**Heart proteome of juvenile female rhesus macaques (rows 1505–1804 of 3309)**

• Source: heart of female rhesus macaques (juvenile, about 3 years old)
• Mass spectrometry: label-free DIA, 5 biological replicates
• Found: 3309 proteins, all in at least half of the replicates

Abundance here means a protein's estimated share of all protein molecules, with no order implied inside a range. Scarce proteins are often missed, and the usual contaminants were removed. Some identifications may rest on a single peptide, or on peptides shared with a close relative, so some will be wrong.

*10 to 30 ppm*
Gene or accession	Protein
A0A0H4LHQ8	Immunglobulin light chain variable region
A0A0H4LJN0	Immunglobulin light chain variable region
A0A1D5Q0U2	
A0A1D5Q197	
A0A1D5Q2U4	
A0A1D5Q4I5	
A0A1D5Q4Q2	
A0A1D5Q5D5	
A0A1D5Q5W0	
A0A1D5Q612	
A0A1D5Q750	
A0A1D5Q7E8	
A0A1D5Q7J2	
A0A1D5Q8V2	
A0A1D5Q9F0	
A0A1D5QAT5	
A0A1D5QB80	
A0A1D5QBR1	
A0A1D5QEF1	
A0A1D5QEL7	
A0A1D5QG35	
A0A1D5QJB5	
A0A1D5QJU7	
A0A1D5QL96	
A0A1D5QN88	
A0A1D5QNC7	
A0A1D5QNG0	
A0A1D5QTY4	
A0A1D5QUA3	
A0A1D5QWP0	
A0A1D5QX78	
A0A1D5QZS0	
A0A1D5R167	
A0A1D5R394	Large ribosomal subunit protein bL27m
A0A1D5R7W5	
A0A1D5R8E2	
A0A1D5R9A7	
A0A1D5RAS0	
A0A1D5RAS1	
A0A1D5RAV0	
A0A1D5RCH0	
A0A1D5RGJ9	
A0A1D5RH63	
ABCB8	Mitochondrial potassium channel ATP-binding subunit
ABCE1	ATP-binding cassette sub-family E member 1
ABRAXAS2	Abraxas 2, BRISC complex subunit
ACACB	acetyl-CoA carboxylase
ACAD11	Acyl-CoA dehydrogenase family member 11
ADD1	Alpha-adducin
AHRR	Programmed cell death protein 6
ALDH1A1	aldehyde dehydrogenase (NAD(+))
ALDH1L2	10-formyltetrahydrofolate dehydrogenase
ALOX15	Arachidonate 15-lipoxygenase
ALYREF	Aly/REF export factor
ARHGDIA	Rho GDP-dissociation inhibitor 1
ARL8B	ADP-ribosylation factor-like protein 8B
ARMT1	Sugar phosphate phosphatase
ATAT1	Chromosome 4 C6orf136 homolog
ATIC	Bifunctional purine biosynthesis protein ATIC
ATP2B4	Calcium-transporting ATPase
ATP6V1A	V-type proton ATPase catalytic subunit A
ATP6V1C1	V-type proton ATPase subunit C
BCL2L13	BCL2 like 13
C14H11orf68	Basophilic leukemia-expressed protein Bles03
C2	Complement C2
C4BPA	C4b-binding protein alpha chain
C8H8orf82	Chromosome 8 C8orf82 homolog
CAB39	Calcium-binding protein 39
CACNA2D1	Voltage-dependent calcium channel subunit alpha-2/delta-1
CADPS	Calcium dependent secretion activator
CAV3	Caveolin
CD47	Leukocyte surface antigen CD47
CDV3	Protein CDV3 homolog isoform b
CHCHD6	Coiled-coil-helix-coiled-coil-helix domain containing 6
CISD2	CDGSH iron-sulfur domain-containing protein 2
CLEC3B	C-type lectin domain family 3 member B
CMAS	N-acylneuraminate cytidylyltransferase
COL6A6	Collagen type VI alpha 6 chain
COPS3	COP9 signalosome complex subunit 3
COPS6	COP9 signalosome complex subunit 6
COPS7A	COP9 signalosome complex subunit 7a
COPS8	COP9 signalosome complex subunit 8
CRYZ	Quinone oxidoreductase
CSE1L	Exportin-2
CTTN	Src substrate cortactin
CUL7	Large ribosomal subunit protein uL2m
CZIB	CXXC motif containing zinc binding protein
DCAF7	DDB1- and CUL4-associated factor 7
DCTN1	Dynactin subunit 1
DHODH	Haptoglobin
DHRS7C	Dehydrogenase/reductase SDR family member 7C
DSC2	Desmocollin 2
EGK_00864	Hyaluronan/mRNA-binding protein domain-containing protein
EGK_01256	26S proteasome non-ATPase regulatory subunit 4
EGK_01855	Niban 1/2/3 domain-containing protein
EGK_03165	Tetratricopeptide repeat protein 38
EGK_03470	Complex 1 LYR protein domain-containing protein
EGK_03515	Tyrosine--tRNA ligase
EGK_03786	Proliferation-associated protein 2G4
EGK_04008	CCHC-type domain-containing protein
EGK_04557	Endoplasmic reticulum junction formation protein lunapark
EGK_05805	NAD-dependent deacetylase sirtuin-3, mitochondrial
EGK_06873	Adrenal ferredoxin
EGK_08447	MitoNEET-related protein 2
EGK_08879	Platelet endothelial cell adhesion molecule
EGK_09273	von Willebrand factor A domain-containing protein 8
EGK_11536	ADP-ribosylation factor
EGK_12150	3-oxoacyl-[acyl-carrier-protein] synthase, mitochondrial
EGK_12206	LIM zinc-binding domain-containing protein
EGK_13124	Mitochondrial inner membrane m-AAA protease component paraplegin
EGK_14307	Protein disulfide-isomerase
EGK_14422	Tubulin beta chain
EGK_15361	Laminin subunit alpha-2
EGK_15767	Starch-binding domain-containing protein 1
EGK_15771	NAD(P)(+)--arginine ADP-ribosyltransferase
EGK_18986	Aspartyl/asparaginyl beta-hydroxylase
EGK_19734	Small ribosomal subunit protein bS16m
EGK_19806	Myopalladin
EPM2AIP1	EPM2A interacting protein 1
ERI3	ERI1 exoribonuclease 3
ERLIN2	Erlin
ESYT2	Extended synaptotagmin-2
ETHE1	Persulfide dioxygenase ETHE1, mitochondrial
F11R	Junctional adhesion molecule A
F6PIR9	
F6QAX2	Tubulin beta chain
F6QPG9	
F6QVJ1	
F6TS77	
F6TSQ5	
F6W1J6	
F6WTT7	
F6XD71	
F6YLF6	
F6ZD52	
F6ZLW0	
F7D5B3	
F7DYN9	
F7FG46	Thioredoxin domain-containing protein 12
F7FKY6	
F7FM98	
F7G304	
F7H0R2	
F7H802	
F7HE92	
FAF1	Fas associated factor 1
FAH	Fumarylacetoacetase
FARSB	Phenylalanine--tRNA ligase beta subunit
FBLN1	Fibulin-1
G7MQY5	
G7N9A1	
GALM	Aldose 1-epimerase
GART	Trifunctional purine biosynthetic protein adenosine-3
GATB	Glutamyl-tRNA(Gln) amidotransferase subunit B, mitochondrial
GCAT	2-amino-3-ketobutyrate coenzyme A ligase, mitochondrial
GHITM	Growth hormone-inducible transmembrane protein
GNG7	Guanine nucleotide-binding protein subunit gamma
GNPDA1	Glucosamine-6-phosphate isomerase
GPX4	Glutathione peroxidase
HCCS	Holocytochrome c-type synthase
HMBS	Porphobilinogen deaminase
HNRNPA1	Heteroous nuclear ribonucleoprotein A1
HNRNPF	Heterogeneous nuclear ribonucleoprotein F
HP1BP3	Heterochromatin protein 1-binding protein 3
HSPA1A	Heat shock 70 kDa protein 1A/1B
HYOU1	Hypoxia up-regulated protein 1
IARS	Isoleucine--tRNA ligase, cytoplasmic
ILF3	Interleukin enhancer binding factor 3
ITIH1	Inter-alpha-trypsin inhibitor heavy chain H1
KHSRP	Far upstream element-binding protein 2
LASP1	LIM and SH3 domain protein 1
LCLAT1	Lysocardiolipin acyltransferase 1
LMAN1	Lectin, mannose binding 1
LOC695267	Supervillin
LOC705696	Eukaryotic translation initiation factor 3 subunit C
LOC715687	Phosphoserine phosphatase
LOC722929	Tubulin beta chain
LRRC39	Leucine-rich repeat-containing protein 39
Mamu-B	MHC class I antigen
Mamu-DRB	MHC class II antigen
MAP7D1	MAP7 domain-containing protein 1
MAPKAPK2	non-specific serine/threonine protein kinase
MCAM	Cell surface glycoprotein MUC18
MLEC	Malectin
MOCS2	Molybdopterin synthase sulfur carrier subunit
MRPL13	Large ribosomal subunit protein uL13m
MRPL14	Large ribosomal subunit protein uL14m
MRPL34	Large ribosomal subunit protein bL34m
MRPL44	Large ribosomal subunit protein mL44
MRPL54	Large ribosomal subunit protein mL54
MRPS25	Small ribosomal subunit protein mS25
MRPS31	Small ribosomal subunit protein mS31
MRPS34	28S ribosomal protein S34, mitochondrial
MYL9	Myosin light chain 9
NAGA	Alpha-galactosidase
NAPA	Alpha-soluble NSF attachment protein
NARS1	Asparagine--tRNA ligase, cytoplasmic
NARS2	Asparaginyl-tRNA synthetase
NCAM1	Neural cell adhesion molecule 1
NDUFAF5	Arginine-hydroxylase NDUFAF5, mitochondrial
NDUFC1	NADH dehydrogenase [ubiquinone] 1 subunit C1, mitochondrial
NFS1	Cysteine desulfurase
NHLRC2	NHL repeat-containing protein 2
NT5C2	Cytosolic purine 5'-nucleotidase
NUDCD2	NudC domain-containing protein 2
NUDT2	Bis(5'-nucleosyl)-tetraphosphatase [asymmetrical]
OLFML1	Olfactomedin like 1
PCYT2	ethanolamine-phosphate cytidylyltransferase
PDAP1	PDGFA associated protein 1
PEA15	Astrocytic phosphoprotein PEA-15
PEPD	Xaa-Pro dipeptidase
PGD	6-phosphogluconate dehydrogenase, decarboxylating
PHPT1	14 kDa phosphohistidine phosphatase
PLAA	Phospholipase A-2-activating protein
PLD3	5'-3' exonuclease PLD3
PLGRKT	Plasminogen receptor with a C-terminal lysine
POPDC2	Popeye domain containing 2
POR	NADPH--cytochrome P450 reductase
PPCS	Phosphopantothenate--cysteine ligase
PPM1A	Protein phosphatase 1A
PPP5C	Serine/threonine-protein phosphatase
PRKAA2	5'-AMP-activated protein kinase catalytic subunit alpha-2
PRPH	Vimentin
PRPS1	Ribose-phosphate pyrophosphokinase 1
PRPSAP2	Phosphoribosyl pyrophosphate synthase-associated protein 2
PSMB2	Proteasome subunit beta
PSMB3	Proteasome subunit beta
PSMD14	26S proteasome non-ATPase regulatory subunit 14
PSMD7	26S proteasome non-ATPase regulatory subunit 7
PTER	N-acetyltaurine hydrolase
PTRHD1	peptidyl-tRNA hydrolase
PXMP2	Peroxisomal membrane protein 2
QKI	KH domain-containing RNA-binding protein QKI
RAB10	small monomeric GTPase
RAB12	Ras-related protein Rab-12
RAB21	Ras-related protein Rab-21
RAB5C	small monomeric GTPase
RALA	small monomeric GTPase
RANBP1	Ran-specific GTPase-activating protein
RAP1B	small monomeric GTPase
RARS2	Probable arginine--tRNA ligase, mitochondrial
RHEB	GTP-binding protein Rheb
RTCB	RNA-splicing ligase RtcB homolog
RUVBL2	RuvB-like helicase
SAMHD1	Deoxynucleoside triphosphate triphosphohydrolase SAMHD1
SAT2	Spermidine/spermine N1-acetyltransferase family member 2
SEPHS1	Selenide, water dikinase 1
SERPIND1	Heparin cofactor 2
SERPINH1	Serpin H1
SETD7	Histone-lysine N-methyltransferase SETD7
SFXN4	Sideroflexin-4
SH3GLB1	Endophilin-B1
SHBG	Sex hormone-binding globulin
SKP1	Serine/threonine-protein phosphatase
SLC12A7	Solute carrier family 12 member 7
SLC25A46	Mitochondrial outer membrane protein SLC25A46
SLC9A3R2	Na(+)/H(+) exchange regulatory cofactor NHE-RF2 isoform a
SNX27	Sorting nexin-27
SPEG	Striated muscle preferentially expressed protein kinase isoform 1
SRP14	Signal recognition particle 14 kDa protein
SRSF1	Serine/arginine-rich splicing factor 1
SSH3	protein-serine/threonine phosphatase
SUGT1	Protein SGT1 homolog
SURF1	SURF1-like protein
SYN2	Synapsin II
TACO1	Translational activator of cytochrome c oxidase 1
TANGO2	Transport and golgi organization 2 homolog
THNSL1	Threonine synthase-like 1
TIMM44	Mitochondrial import inner membrane translocase subunit TIM44
TINAGL1	Tubulointerstitial nephritis antigen-like isoform 1
TKT	Transketolase
TMED10	Transmembrane emp24 domain-containing protein 10
TMEM88	Transmembrane protein 88
TMLHE	Trimethyllysine dioxygenase, mitochondrial
TMPO	Thymopoietin
TOM1	Target of myb1 membrane trafficking protein
TOMM40	Mitochondrial import receptor subunit TOM40 homolog
TPP2	Tripeptidyl-peptidase 2
TRIM72	RNA-binding protein FUS
TRMT10C	tRNA methyltransferase 10 homolog C
TWF2	Twinfilin actin binding protein 2
TXN2	Thioredoxin, mitochondrial
UBE2I	Ubiquitin conjugating enzyme E2 I
UBE2K	Ubiquitin-conjugating enzyme E2 K
UFC1	Ubiquitin-fold modifier-conjugating enzyme 1
UFD1	Ubiquitin recognition factor in ER associated degradation 1
UFM1	Ubiquitin-fold modifier 1
USP9X	ubiquitinyl hydrolase 1
VAC14	Protein VAC14 homolog
VARS1	Valine--tRNA ligase
VAT1	Synaptic vesicle membrane protein VAT-1 homolog
VCAN	Versican core protein
VPS25	Vacuolar protein-sorting-associated protein 25
VPS28	Vacuolar protein sorting-associated protein 28 homolog
VPS29	Vacuolar protein sorting-associated protein 29
VPS4A	Beta-2-syntrophin
WARS1	Solute carrier family 25 member 47
XPNPEP1	Xaa-Pro aminopeptidase 1
YBX3	Y-box binding protein 3
ZNF514	Small ribosomal subunit protein uS5m